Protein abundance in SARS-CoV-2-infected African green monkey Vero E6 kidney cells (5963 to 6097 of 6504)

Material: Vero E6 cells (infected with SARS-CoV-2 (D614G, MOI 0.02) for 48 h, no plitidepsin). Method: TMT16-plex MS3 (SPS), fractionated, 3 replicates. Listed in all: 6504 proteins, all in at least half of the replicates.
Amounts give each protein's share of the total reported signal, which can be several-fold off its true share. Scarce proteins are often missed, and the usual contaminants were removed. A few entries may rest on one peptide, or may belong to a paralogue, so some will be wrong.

{"gene": "KNSTRN", "protein": "Small kinetochore-associated protein", "matched_species": "Homo sapiens", "amount (ppm)": 4.1}
{"gene": "NKIRAS2", "protein": "NF-kappa-B inhibitor-interacting Ras-like protein 2", "matched_species": "Homo sapiens", "amount (ppm)": 4}
{"gene": "AP5S1", "protein": "AP-5 complex subunit sigma-1", "matched_species": "Homo sapiens", "amount (ppm)": 4}
{"gene": "MTARC2", "protein": "Mitochondrial amidoxime reducing component 2", "matched_species": "Homo sapiens", "amount (ppm)": 4}
{"gene": "OXA1L", "protein": "Mitochondrial inner membrane protein OXA1L", "matched_species": "Homo sapiens", "amount (ppm)": 4}
{"gene": "DSE", "protein": "Dermatan-sulfate epimerase", "matched_species": "Homo sapiens", "amount (ppm)": 4}
{"gene": "FMR1", "protein": "Fragile X messenger ribonucleoprotein 1", "matched_species": "Homo sapiens", "amount (ppm)": 4}
{"gene": "BTD", "protein": "Biotinidase", "matched_species": "Homo sapiens", "amount (ppm)": 4}
{"gene": "SPARC", "protein": "SPARC", "matched_species": "Pongo abelii", "amount (ppm)": 4}
{"gene": "THAP11", "protein": "THAP domain-containing protein 11", "matched_species": "Homo sapiens", "amount (ppm)": 4}
{"gene": "FUNDC2", "protein": "FUN14 domain-containing protein 2", "matched_species": "Homo sapiens", "amount (ppm)": 4}
{"gene": "WBP4", "protein": "WW domain-binding protein 4", "matched_species": "Homo sapiens", "amount (ppm)": 4}
{"gene": "FKBP5", "protein": "Peptidyl-prolyl cis-trans isomerase FKBP5", "matched_species": "Chlorocebus sabaeus", "amount (ppm)": 4}
{"gene": "HYCC2", "protein": "Hyccin 2", "matched_species": "Homo sapiens", "amount (ppm)": 4}
{"gene": "PELO", "protein": "Protein pelota homolog", "matched_species": "Homo sapiens", "amount (ppm)": 4}
{"gene": "NUDT4B/NUDT4", "protein": "Diphosphoinositol polyphosphate phosphohydrolase NUDT4B", "matched_species": "Homo sapiens", "amount (ppm)": 4}
{"gene": "LRRC15", "protein": "Leucine-rich repeat-containing protein 15", "matched_species": "Homo sapiens", "amount (ppm)": 4}
{"gene": "MFSD1", "protein": "Lysosomal dipeptide transporter MFSD1", "matched_species": "Homo sapiens", "amount (ppm)": 3.9}
{"gene": "ORAI3", "protein": "Protein orai-3", "matched_species": "Homo sapiens", "amount (ppm)": 3.9}
{"gene": "PCDH7", "protein": "Protocadherin-7", "matched_species": "Homo sapiens", "amount (ppm)": 3.9}
{"gene": "UMPS", "protein": "Uridine 5'-monophosphate synthase", "matched_species": "Homo sapiens", "amount (ppm)": 3.9}
{"gene": "ANKRD44", "protein": "Serine/threonine-protein phosphatase 6 regulatory ankyrin repeat subunit B", "matched_species": "Homo sapiens", "amount (ppm)": 3.9}
{"gene": "DERPC", "protein": "Decreased expression in renal and prostate cancer protein", "matched_species": "Homo sapiens", "amount (ppm)": 3.9}
{"gene": "CORO7", "protein": "Coronin-7", "matched_species": "Homo sapiens", "amount (ppm)": 3.9}
{"gene": "MARF1", "protein": "Meiosis regulator and mRNA stability factor 1", "matched_species": "Homo sapiens", "amount (ppm)": 3.9}
{"gene": "LARP7", "protein": "La-related protein 7", "matched_species": "Homo sapiens", "amount (ppm)": 3.9}
{"gene": "CFAP410", "protein": "Cilia- and flagella-associated protein 410", "matched_species": "Homo sapiens", "amount (ppm)": 3.9}
{"gene": "PABIR1", "protein": "PPP2R1A-PPP2R2A-interacting phosphatase regulator 1", "matched_species": "Homo sapiens", "amount (ppm)": 3.9}
{"gene": "SDR39U1", "protein": "Epimerase family protein SDR39U1", "matched_species": "Homo sapiens", "amount (ppm)": 3.9}
{"gene": "ALKBH6", "protein": "Probable RNA/DNA demethylase ALKBH6", "matched_species": "Homo sapiens", "amount (ppm)": 3.9}
{"gene": "PLA2G15", "protein": "Lysosomal phospholipase A and acyltransferase", "matched_species": "Homo sapiens", "amount (ppm)": 3.9}
{"gene": "MMAA", "protein": "Methylmalonic aciduria type A protein, mitochondrial", "matched_species": "Homo sapiens", "amount (ppm)": 3.9}
{"gene": "PBX1", "protein": "Pre-B-cell leukemia transcription factor 1", "matched_species": "Homo sapiens", "amount (ppm)": 3.9}
{"gene": "DGCR6", "protein": "Protein DGCR6", "matched_species": "Homo sapiens", "amount (ppm)": 3.9}
{"gene": "MBTD1", "protein": "MBT domain-containing protein 1", "matched_species": "Homo sapiens", "amount (ppm)": 3.9}
{"gene": "SMNDC1", "protein": "Survival of motor neuron-related-splicing factor 30", "matched_species": "Homo sapiens", "amount (ppm)": 3.9}
{"gene": "GSS", "protein": "Glutathione synthetase", "matched_species": "Homo sapiens", "amount (ppm)": 3.8}
{"gene": "MBOAT2", "protein": "Membrane-bound glycerophospholipid O-acyltransferase 2", "matched_species": "Homo sapiens", "amount (ppm)": 3.8}
{"gene": "CELF1", "protein": "CUGBP Elav-like family member 1", "matched_species": "Pongo abelii", "amount (ppm)": 3.8}
{"gene": "NOB1", "protein": "RNA-binding protein NOB1", "matched_species": "Macaca fascicularis", "amount (ppm)": 3.8}
{"gene": "IQSEC2", "protein": "IQ motif and SEC7 domain-containing protein 2", "matched_species": "Homo sapiens", "amount (ppm)": 3.8}
{"gene": "NAA60", "protein": "N-alpha-acetyltransferase 60", "matched_species": "Homo sapiens", "amount (ppm)": 3.8}
{"gene": "RAB3B", "protein": "Ras-related protein Rab-3B", "matched_species": "Homo sapiens", "amount (ppm)": 3.8}
{"gene": "UBE2E2", "protein": "Ubiquitin-conjugating enzyme E2 E2", "matched_species": "Homo sapiens", "amount (ppm)": 3.8}
{"gene": "MOB3A", "protein": "MOB kinase activator 3A", "matched_species": "Homo sapiens", "amount (ppm)": 3.8}
{"gene": "TRAM2", "protein": "Translocating chain-associated membrane protein 2", "matched_species": "Homo sapiens", "amount (ppm)": 3.8}
{"gene": "DNMT3B", "protein": "DNA (cytosine-5)-methyltransferase 3B", "matched_species": "Homo sapiens", "amount (ppm)": 3.8}
{"gene": "SEMA4C", "protein": "Semaphorin-4C", "matched_species": "Homo sapiens", "amount (ppm)": 3.8}
{"gene": "POLR2M", "protein": "DNA-directed RNA polymerase II subunit GRINL1A", "matched_species": "Homo sapiens", "amount (ppm)": 3.8}
{"gene": "SSH2", "protein": "Protein phosphatase Slingshot homolog 2", "matched_species": "Homo sapiens", "amount (ppm)": 3.8}
{"gene": "CLMN", "protein": "Calmin", "matched_species": "Homo sapiens", "amount (ppm)": 3.8}
{"gene": "AMZ2", "protein": "Archaemetzincin-2", "matched_species": "Macaca fascicularis", "amount (ppm)": 3.7}
{"gene": "ERN1", "protein": "Serine/threonine-protein kinase/endoribonuclease IRE1", "matched_species": "Homo sapiens", "amount (ppm)": 3.7}
{"gene": "CCDC18", "protein": "Coiled-coil domain-containing protein 18", "matched_species": "Homo sapiens", "amount (ppm)": 3.7}
{"gene": "ABITRAM", "protein": "Protein Abitram", "matched_species": "Homo sapiens", "amount (ppm)": 3.7}
{"gene": "TNS2", "protein": "Tensin-2", "matched_species": "Homo sapiens", "amount (ppm)": 3.7}
{"gene": "SLC47A1", "protein": "Multidrug and toxin extrusion protein 1", "matched_species": "Pongo abelii", "amount (ppm)": 3.7}
{"gene": "SLC44A4", "protein": "Choline transporter-like protein 4", "matched_species": "Homo sapiens", "amount (ppm)": 3.7}
{"gene": "METTL6", "protein": "tRNA N(3)-cytidine methyltransferase METTL6", "matched_species": "Homo sapiens", "amount (ppm)": 3.7}
{"gene": "LEPROT", "protein": "Leptin receptor gene-related protein", "matched_species": "Homo sapiens", "amount (ppm)": 3.7}
{"gene": "FAM117A", "protein": "Protein FAM117A", "matched_species": "Homo sapiens", "amount (ppm)": 3.7}
{"gene": "SLC38A10", "protein": "Solute carrier family 38 member 10", "matched_species": "Homo sapiens", "amount (ppm)": 3.7}
{"gene": "SLC12A1", "protein": "Solute carrier family 12 member 1", "matched_species": "Homo sapiens", "amount (ppm)": 3.7}
{"gene": "COBL", "protein": "Protein cordon-bleu", "matched_species": "Homo sapiens", "amount (ppm)": 3.7}
{"gene": "TMEM192", "protein": "Transmembrane protein 192", "matched_species": "Homo sapiens", "amount (ppm)": 3.7}
{"gene": "GEN1", "protein": "Flap endonuclease GEN homolog 1", "matched_species": "Homo sapiens", "amount (ppm)": 3.7}
{"gene": "TSC22D2", "protein": "TSC22 domain family protein 2", "matched_species": "Homo sapiens", "amount (ppm)": 3.7}
{"gene": "SUMF1", "protein": "Formylglycine-generating enzyme", "matched_species": "Homo sapiens", "amount (ppm)": 3.6}
{"gene": "FBXO2", "protein": "F-box only protein 2", "matched_species": "Homo sapiens", "amount (ppm)": 3.6}
{"gene": "BORCS6", "protein": "BLOC-1-related complex subunit 6", "matched_species": "Homo sapiens", "amount (ppm)": 3.6}
{"gene": "NLN", "protein": "Neurolysin, mitochondrial", "matched_species": "Pongo abelii", "amount (ppm)": 3.6}
{"gene": "UBL7", "protein": "Ubiquitin-like protein 7", "matched_species": "Homo sapiens", "amount (ppm)": 3.6}
{"gene": "CYB5D2", "protein": "Neuferricin", "matched_species": "Homo sapiens", "amount (ppm)": 3.6}
{"gene": "NOL4L", "protein": "Nucleolar protein 4-like", "matched_species": "Homo sapiens", "amount (ppm)": 3.6}
{"gene": "ARK2N", "protein": "Protein ARK2N", "matched_species": "Homo sapiens", "amount (ppm)": 3.6}
{"gene": "RPUSD1", "protein": "RNA pseudouridylate synthase domain-containing protein 1", "matched_species": "Homo sapiens", "amount (ppm)": 3.6}
{"gene": "USP22", "protein": "Ubiquitin carboxyl-terminal hydrolase 22", "matched_species": "Homo sapiens", "amount (ppm)": 3.6}
{"gene": "DNAJC14", "protein": "DnaJ homolog subfamily C member 14", "matched_species": "Homo sapiens", "amount (ppm)": 3.6}
{"gene": "CPT2", "protein": "Carnitine O-palmitoyltransferase 2, mitochondrial", "matched_species": "Macaca fascicularis", "amount (ppm)": 3.6}
{"gene": "DNAJC30", "protein": "DnaJ homolog subfamily C member 30, mitochondrial", "matched_species": "Homo sapiens", "amount (ppm)": 3.5}
{"gene": "ADAT1", "protein": "tRNA-specific adenosine deaminase 1", "matched_species": "Homo sapiens", "amount (ppm)": 3.5}
{"gene": "TECPR1", "protein": "Tectonin beta-propeller repeat-containing protein 1", "matched_species": "Pongo abelii", "amount (ppm)": 3.5}
{"gene": "VAV3", "protein": "Guanine nucleotide exchange factor VAV3", "matched_species": "Homo sapiens", "amount (ppm)": 3.5}
{"gene": "VEPH1", "protein": "Ventricular zone-expressed PH domain-containing protein homolog 1", "matched_species": "Homo sapiens", "amount (ppm)": 3.5}
{"gene": "FITM2", "protein": "Acyl-coenzyme A diphosphatase FITM2", "matched_species": "Homo sapiens", "amount (ppm)": 3.5}
{"gene": "CAT", "protein": "Catalase", "matched_species": "Homo sapiens", "amount (ppm)": 3.5}
{"gene": "NCOA6", "protein": "Nuclear receptor coactivator 6", "matched_species": "Homo sapiens", "amount (ppm)": 3.5}
{"gene": "CYBRD1", "protein": "Plasma membrane ascorbate-dependent reductase CYBRD1", "matched_species": "Pongo abelii", "amount (ppm)": 3.5}
{"gene": "AMMECR1", "protein": "Nuclear protein AMMECR1", "matched_species": "Homo sapiens", "amount (ppm)": 3.5}
{"gene": "BRCA1", "protein": "Breast cancer type 1 susceptibility protein homolog", "matched_species": "Macaca mulatta", "amount (ppm)": 3.5}
{"gene": "ACY1", "protein": "Aminoacylase-1", "matched_species": "Homo sapiens", "amount (ppm)": 3.5}
{"gene": "CHD9", "protein": "Chromodomain-helicase-DNA-binding protein 9", "matched_species": "Homo sapiens", "amount (ppm)": 3.5}
{"gene": "EOMES", "protein": "Eomesodermin homolog", "matched_species": "Homo sapiens", "amount (ppm)": 3.5}
{"gene": "SOAT1", "protein": "Sterol O-acyltransferase 1", "matched_species": "Chlorocebus sabaeus", "amount (ppm)": 3.5}
{"gene": "SLC25A16", "protein": "Solute carrier family 25 member 16", "matched_species": "Homo sapiens", "amount (ppm)": 3.5}
{"gene": "PCDH1", "protein": "Protocadherin-1", "matched_species": "Homo sapiens", "amount (ppm)": 3.4}
{"gene": "ENDOV", "protein": "Endonuclease V", "matched_species": "Homo sapiens", "amount (ppm)": 3.4}
{"gene": "ACAD8", "protein": "Isobutyryl-CoA dehydrogenase, mitochondrial", "matched_species": "Homo sapiens", "amount (ppm)": 3.4}
{"gene": "PUS7L", "protein": "Pseudouridylate synthase PUS7L", "matched_species": "Homo sapiens", "amount (ppm)": 3.4}
{"gene": "MYH11", "protein": "Myosin-11", "matched_species": "Homo sapiens", "amount (ppm)": 3.4}
{"gene": "CBX6", "protein": "Chromobox protein homolog 6", "matched_species": "Homo sapiens", "amount (ppm)": 3.4}
{"gene": "ARL14EP", "protein": "ARL14 effector protein", "matched_species": "Homo sapiens", "amount (ppm)": 3.4}
{"gene": "GANAB", "protein": "Neutral alpha-glucosidase AB", "matched_species": "Homo sapiens", "amount (ppm)": 3.4}
{"gene": "MKS1", "protein": "Tectonic-like complex member MKS1", "matched_species": "Homo sapiens", "amount (ppm)": 3.4}
{"gene": "ANO8", "protein": "Anoctamin-8", "matched_species": "Homo sapiens", "amount (ppm)": 3.4}
{"gene": "LONP2", "protein": "Lon protease homolog 2, peroxisomal", "matched_species": "Homo sapiens", "amount (ppm)": 3.4}
{"gene": "POLD4", "protein": "DNA polymerase delta subunit 4", "matched_species": "Homo sapiens", "amount (ppm)": 3.4}
{"gene": "IDI1", "protein": "Isopentenyl-diphosphate Delta-isomerase 1", "matched_species": "Macaca fascicularis", "amount (ppm)": 3.4}
{"gene": "ABHD5", "protein": "1-acylglycerol-3-phosphate O-acyltransferase ABHD5", "matched_species": "Homo sapiens", "amount (ppm)": 3.4}
{"gene": "SSX2IP", "protein": "Afadin- and alpha-actinin-binding protein", "matched_species": "Homo sapiens", "amount (ppm)": 3.3}
{"gene": "VAMP2", "protein": "Vesicle-associated membrane protein 2", "matched_species": "Homo sapiens", "amount (ppm)": 3.3}
{"gene": "ZKSCAN4", "protein": "Zinc finger protein with KRAB and SCAN domains 4", "matched_species": "Homo sapiens", "amount (ppm)": 3.3}
{"gene": "PIP4P1", "protein": "Type 1 phosphatidylinositol 4,5-bisphosphate 4-phosphatase", "matched_species": "Homo sapiens", "amount (ppm)": 3.3}
{"gene": "FOSL1", "protein": "Fos-related antigen 1", "matched_species": "Homo sapiens", "amount (ppm)": 3.3}
{"gene": "STK11IP", "protein": "Serine/threonine-protein kinase 11-interacting protein", "matched_species": "Homo sapiens", "amount (ppm)": 3.3}
{"gene": "ANAPC10", "protein": "Anaphase-promoting complex subunit 10", "matched_species": "Homo sapiens", "amount (ppm)": 3.3}
{"gene": "ACTN2", "protein": "Alpha-actinin-2", "matched_species": "Homo sapiens", "amount (ppm)": 3.3}
{"gene": "RASL11A", "protein": "Ras-like protein family member 11A", "matched_species": "Homo sapiens", "amount (ppm)": 3.3}
{"gene": "CEP57", "protein": "Centrosomal protein of 57 kDa", "matched_species": "Homo sapiens", "amount (ppm)": 3.3}
{"gene": "EAPP", "protein": "E2F-associated phosphoprotein", "matched_species": "Homo sapiens", "amount (ppm)": 3.3}
{"gene": "CENPB", "protein": "Major centromere autoantigen B", "matched_species": "Homo sapiens", "amount (ppm)": 3.3}
{"gene": "RNMT", "protein": "mRNA cap guanine-N(7) methyltransferase", "matched_species": "Macaca fascicularis", "amount (ppm)": 3.3}
{"gene": "SUDS3", "protein": "Sin3 histone deacetylase corepressor complex component SDS3", "matched_species": "Homo sapiens", "amount (ppm)": 3.3}
{"gene": "ARL15", "protein": "ADP-ribosylation factor-like protein 15", "matched_species": "Pongo abelii", "amount (ppm)": 3.3}
{"gene": "INPP1", "protein": "Inositol polyphosphate 1-phosphatase", "matched_species": "Homo sapiens", "amount (ppm)": 3.3}
{"gene": "CTPS2", "protein": "CTP synthase 2", "matched_species": "Homo sapiens", "amount (ppm)": 3.3}
{"gene": "PTDSS1", "protein": "Phosphatidylserine synthase 1", "matched_species": "Homo sapiens", "amount (ppm)": 3.2}
{"gene": "CASTOR2", "protein": "Cytosolic arginine sensor for mTORC1 subunit 2", "matched_species": "Homo sapiens", "amount (ppm)": 3.2}
{"gene": "TAPT1", "protein": "Transmembrane anterior posterior transformation protein 1 homolog", "matched_species": "Homo sapiens", "amount (ppm)": 3.2}
{"gene": "CUTC", "protein": "Copper homeostasis protein cutC homolog", "matched_species": "Homo sapiens", "amount (ppm)": 3.2}
{"gene": "KAT6A", "protein": "Histone acetyltransferase KAT6A", "matched_species": "Homo sapiens", "amount (ppm)": 3.2}
{"gene": "DSTYK", "protein": "Dual serine/threonine and tyrosine protein kinase", "matched_species": "Homo sapiens", "amount (ppm)": 3.2}
{"gene": "SAMD4A", "protein": "Protein Smaug homolog 1", "matched_species": "Macaca fascicularis", "amount (ppm)": 3.2}
{"gene": "NAV2", "protein": "Neuron navigator 2", "matched_species": "Homo sapiens", "amount (ppm)": 3.2}
{"gene": "WDR54", "protein": "WD repeat-containing protein 54", "matched_species": "Homo sapiens", "amount (ppm)": 3.2}